## Gallus gallus MGME1 – PDDEXK_1 domain-containing protein [A0A1L1RXX7]

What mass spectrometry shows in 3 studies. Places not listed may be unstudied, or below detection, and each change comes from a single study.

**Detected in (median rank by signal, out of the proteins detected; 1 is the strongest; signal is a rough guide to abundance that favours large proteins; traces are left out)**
  midbrain — no. 2000 of 5800 (1 study)
  DT40 cells — no. 2700 of 6100 (1 study)
  chondrogenic micromass culture — no. 3900 of 5900 (1 study)

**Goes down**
  day 15 vs day 1 of chondrogenic culture [chondrogenic micromass cultures from chicken embryonic limb bud chondroprogenitor cells]: 2.1-fold (n=3)